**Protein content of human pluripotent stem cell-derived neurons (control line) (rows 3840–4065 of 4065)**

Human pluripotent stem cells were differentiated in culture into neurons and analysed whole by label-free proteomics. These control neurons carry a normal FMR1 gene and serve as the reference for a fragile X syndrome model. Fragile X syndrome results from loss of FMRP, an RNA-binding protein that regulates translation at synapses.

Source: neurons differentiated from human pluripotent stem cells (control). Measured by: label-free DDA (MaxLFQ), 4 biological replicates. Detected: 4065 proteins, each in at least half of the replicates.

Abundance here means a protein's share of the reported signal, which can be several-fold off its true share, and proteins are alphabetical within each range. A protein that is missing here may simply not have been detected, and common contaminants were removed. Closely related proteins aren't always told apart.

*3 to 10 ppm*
gene,protein
ANKRD46,Ankyrin repeat domain-containing protein 46
ANKZF1,tRNA endonuclease ANKZF1
ARMC9,LisH domain-containing protein ARMC9
BAZ2B,Bromodomain adjacent to zinc finger domain protein 2B
BCL9,B-cell CLL/lymphoma 9 protein
BRF1,Transcription factor IIIB 90 kDa subunit
C1orf198,Uncharacterized protein C1orf198
C1orf52,UPF0690 protein C1orf52
CA8,Carbonic anhydrase-related protein
CAMK2B,Calcium/calmodulin-dependent protein kinase type II subunit beta
CBX2,Chromobox protein homolog 2
CCDC137,Coiled-coil domain-containing protein 137
CCDC25,Coiled-coil domain-containing protein 25
CCDC93,Coiled-coil domain-containing protein 93
CDK9,Cyclin-dependent kinase 9
CKM,Creatine kinase M-type
CLUH,Clustered mitochondria protein homolog
COG4,Conserved oligomeric Golgi complex subunit 4
CRTAP,Cartilage-associated protein
CYLD,Ubiquitin carboxyl-terminal hydrolase CYLD
DDX54,ATP-dependent RNA helicase DDX54
DNTTIP2,Deoxynucleotidyltransferase terminal-interacting protein 2
DOCK3,Dedicator of cytokinesis protein 3
EBF2,Transcription factor COE2
EHBP1,EH domain-binding protein 1
EIF4E2,Eukaryotic translation initiation factor 4E type 2
ERMP1,Endoplasmic reticulum metallopeptidase 1
EXTL3,Exostosin-like 3
FAM118B,Protein FAM118B
FBXL19,F-box/LRR-repeat protein 19
FBXL20,F-box/LRR-repeat protein 20
FBXO21,F-box only protein 21
FMN2,Formin-2
GEMIN4,Gem-associated protein 4
GFM2,"Ribosome-releasing factor 2, mitochondrial"
GINS3,DNA replication complex GINS protein PSF3
GLI2,Zinc finger protein GLI2
GLMN,Glomulin
GOLPH3,Golgi phosphoprotein 3
GSKIP,GSK3B-interacting protein
GTPBP10,GTP-binding protein 10
HAUS1,HAUS augmin-like complex subunit 1
HDAC4,Histone deacetylase 4
HIRIP3,HIRA-interacting protein 3
IGFBP5,Insulin-like growth factor-binding protein 5
ISCU,Iron-sulfur cluster assembly enzyme ISCU
ISY1,Pre-mRNA-splicing factor ISY1 homolog
ITGA6,Integrin alpha-6
KIFC1,Kinesin-like protein KIFC1
KRT18,"Keratin, type I cytoskeletal 18"
LARP4B,La-related protein 4B
LGALS3,Galectin-3
LPP,Lipoma-preferred partner
LRRC41,Leucine-rich repeat-containing protein 41
LRWD1,Leucine-rich repeat and WD repeat-containing protein 1
LTN1,E3 ubiquitin-protein ligase listerin
MAN2A2,Alpha-mannosidase 2x
MCM3AP,Germinal-center associated nuclear protein
MFSD10,Major facilitator superfamily domain-containing protein 10
MIF4GD,MIF4G domain-containing protein
MRC2,C-type mannose receptor 2
MRPS14,Small ribosomal subunit protein uS14m
MYH14,Myosin-14
NAP1L5,Nucleosome assembly protein 1-like 5
NMNAT1,Nicotinamide/nicotinic acid mononucleotide adenylyltransferase 1
NUDT1,Oxidized purine nucleoside triphosphate hydrolase
PAX6,Paired box protein Pax-6
PCDH17,Protocadherin-17
PDK2,"[Pyruvate dehydrogenase (acetyl-transferring)] kinase isozyme 2, mitochondrial"
PDZRN4/PDZRN3,PDZ domain-containing RING finger protein 4
PHF12,PHD finger protein 12
PKN2,Serine/threonine-protein kinase N2
PLOD3,Multifunctional procollagen lysine hydroxylase and glycosyltransferase LH3
POLA2,DNA polymerase alpha subunit B
PPIL2,RING-type E3 ubiquitin-protein ligase PPIL2
PRPF18,Pre-mRNA-splicing factor 18
PRXL2B,Prostamide/prostaglandin F synthase
PUS1,Pseudouridylate synthase 1 homolog
PYGL,"Glycogen phosphorylase, liver form"
RAB33B,Ras-related protein Rab-33B
RACGAP1,Rac GTPase-activating protein 1
RAMAC,RNA guanine-N7 methyltransferase activating subunit
RCHY1,RING finger and CHY zinc finger domain-containing protein 1
RCN3,Reticulocalbin-3
RDH13,Retinol dehydrogenase 13
RGS12,Regulator of G-protein signaling 12
RIOX1,Ribosomal oxygenase 1
RMDN1,Regulator of microtubule dynamics protein 1
RND2,Rho-related GTP-binding protein RhoN
ROCK1,Rho-associated protein kinase 1
RTN4RL2,Reticulon-4 receptor-like 2
SAP30,Histone deacetylase complex subunit SAP30
SCML2,Sex comb on midleg-like protein 2
SDAD1,Protein SDA1 homolog
SELENOF,Selenoprotein F
SETDB1,Histone-lysine N-methyltransferase SETDB1
SH2B1,SH2B adapter protein 1
SLC25A46,Mitochondrial outer membrane protein SLC25A46
SMARCAL1,SWI/SNF-related matrix-associated actin-dependent regulator of chromatin subfamily A-like protein 1
SMC5,Structural maintenance of chromosomes protein 5
SMG9,Nonsense-mediated mRNA decay factor SMG9
SNF8,Vacuolar-sorting protein SNF8
SOX21/SOX1,Transcription factor SOX-21
SPATS2L,SPATS2-like protein
SRCAP,Helicase SRCAP
STX8,Syntaxin-8
SUZ12,Polycomb protein SUZ12
SYF2,Pre-mRNA-splicing factor SYF2
SYN3,Synapsin-3
TBC1D15,TBC1 domain family member 15
TBC1D9B,TBC1 domain family member 9B
TEAD1,Transcriptional enhancer factor TEF-1
THOC7,THO complex subunit 7
TOR1A,Torsin-1A
TRAF2,TNF receptor-associated factor 2
TRAPPC10,Trafficking protein particle complex subunit 10
TRAPPC9,Trafficking protein particle complex subunit 9
TRIM32,E3 ubiquitin-protein ligase TRIM32
TRIP13,Pachytene checkpoint protein 2 homolog
TRMT1,tRNA (guanine(26)-N(2))-dimethyltransferase
TTC33,Tetratricopeptide repeat protein 33
UNC13C,Protein unc-13 homolog C
USP30,Ubiquitin carboxyl-terminal hydrolase 30
UTP4,U3 small nucleolar RNA-associated protein 4 homolog
VWA8,von Willebrand factor A domain-containing protein 8
WASF2,Actin-binding protein WASF2
WDR36,WD repeat-containing protein 36
XPO4,Exportin-4
XRN1,5'-3' exoribonuclease 1
YIPF3,Protein YIPF3
ZEB1,Zinc finger E-box-binding homeobox 1

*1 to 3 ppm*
symbol,protein
ACSF3,"Malonate--CoA ligase ACSF3, mitochondrial"
ANAPC7,Anaphase-promoting complex subunit 7
ANO8,Anoctamin-8
ARL15,ADP-ribosylation factor-like protein 15
BCL7A,B-cell CLL/lymphoma 7 protein family member A
BCS1L,Mitochondrial chaperone BCS1
BRD7,Bromodomain-containing protein 7
C1orf226,Uncharacterized protein C1orf226
CAST,Calpastatin
CBLL1,E3 ubiquitin-protein ligase Hakai
CD109,CD109 antigen
CDK5RAP2,CDK5 regulatory subunit-associated protein 2
CERS4,Ceramide synthase 4
CNNM4/CNNM2,Metal transporter CNNM4
COG2,Conserved oligomeric Golgi complex subunit 2
COMMD4,COMM domain-containing protein 4
CRELD1,Protein disulfide isomerase CRELD1
CXXC1,CXXC-type zinc finger protein 1
DDHD1,Phospholipase DDHD1
DECR2,"Peroxisomal 2,4-dienoyl-CoA reductase [(3E)-enoyl-CoA-producing]"
ECHDC1,Ethylmalonyl-CoA decarboxylase
ENDOD1,Endonuclease domain-containing 1 protein
EPHX2,Bifunctional epoxide hydrolase 2
EPS15,Epidermal growth factor receptor substrate 15
ERBIN,Erbin
ERLIN1,Erlin-1
FAM168A,Protein FAM168A
FRAS1,Extracellular matrix organizing protein FRAS1
GATM,"Glycine amidinotransferase, mitochondrial"
HS1BP3,HCLS1-binding protein 3
IKBKG,NF-kappa-B essential modulator
IPO13,Importin-13
ISCA2,"Iron-sulfur cluster assembly 2 homolog, mitochondrial"
KDM3A,Lysine-specific demethylase 3A
KDM5B,Lysine-specific demethylase 5B
KIAA0930,Uncharacterized protein KIAA0930
KLHL22,Kelch-like protein 22
LIPG,Endothelial lipase
MAP2K7,Dual specificity mitogen-activated protein kinase kinase 7
MGME1,Mitochondrial genome maintenance exonuclease 1
MGMT,Methylated-DNA--protein-cysteine methyltransferase
MKRN2,E3 ubiquitin-protein ligase makorin-2
MPG,DNA-3-methyladenine glycosylase
MRPL18,Large ribosomal subunit protein uL18m
MRPS10,Small ribosomal subunit protein uS10m
MYL9,Myosin regulatory light polypeptide 9
NDUFS7,"NADH dehydrogenase [ubiquinone] iron-sulfur protein 7, mitochondrial"
NECAP2,Adaptin ear-binding coat-associated protein 2
NF1,Neurofibromin
NFXL1,NF-X1-type zinc finger protein NFXL1
NRP2,Neuropilin-2
OLFM1,Noelin
OPHN1,Oligophrenin-1
PALM3,Paralemmin-3
PAXBP1,PAX3- and PAX7-binding protein 1
PDE1A,"Dual specificity calcium/calmodulin-dependent 3',5'-cyclic nucleotide phosphodiesterase 1A"
PGPEP1,Pyroglutamyl-peptidase 1
PKIG,cAMP-dependent protein kinase inhibitor gamma
PKN1,Serine/threonine-protein kinase N1
PLA2G15,Lysosomal phospholipase A and acyltransferase
PLXNC1,Plexin-C1
POMP,Proteasome maturation protein
PPM1H,Protein phosphatase 1H
PTPN5,Tyrosine-protein phosphatase non-receptor type 5
RAP2B,Ras-related protein Rap-2b
RFT1,Man(5)GlcNAc(2)-PP-dolichol translocation protein RFT1
RHPN2/RHPN2P1,Rhophilin-2
RIF1,Telomere-associated protein RIF1
ROBO1,Roundabout homolog 1
RSBN1,Lysine-specific demethylase 9
S100A11,Protein S100-A11
SLC32A1,Vesicular inhibitory amino acid transporter
SLC41A3,Solute carrier family 41 member 3
SMIM20,Small integral membrane protein 20
SNAP23,Synaptosomal-associated protein 23
SNIP1,Smad nuclear-interacting protein 1
TRAPPC6B,Trafficking protein particle complex subunit 6B
TRIM3,Tripartite motif-containing protein 3
TRMT5,tRNA (guanine(37)-N(1))-methyltransferase
TRMT61B,"tRNA (adenine(58)-N(1))-methyltransferase, mitochondrial"
TSC1,Hamartin
TTC17,Tetratricopeptide repeat protein 17
TXLNG,Gamma-taxilin
UBE2F,NEDD8-conjugating enzyme UBE2F
UBE2S,Ubiquitin-conjugating enzyme E2 S
WDR73,Integrator complex assembly factor WDR73
WDR75,WD repeat-containing protein 75
WFS1,Wolframin
ZFHX3,Zinc finger homeobox protein 3
ZFP37,Zinc finger protein 37 homolog
ZFP62,Zinc finger protein 62 homolog
ZNF687,Zinc finger protein 687

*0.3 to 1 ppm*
gene name,name
B2M,Beta-2-microglobulin
MLLT3,Protein AF-9
PCSK1,Neuroendocrine convertase 1